## UDP-GlucuronosylTransferase (ugt-64), Caenorhabditis elegans

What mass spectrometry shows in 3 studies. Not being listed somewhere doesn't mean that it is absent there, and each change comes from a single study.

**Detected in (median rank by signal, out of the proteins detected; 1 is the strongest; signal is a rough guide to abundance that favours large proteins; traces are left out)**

* whole organism  rank 3300 of 5300 (1 study)
* young adult  rank 3300 of 4900 (1 study)

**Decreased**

* whole L1 larvae of Caenorhabditis elegans lin-52(n771) mutants | UV-B (60 mJ/cm2, 6 h) vs mock treatment | 4.6x (n=5)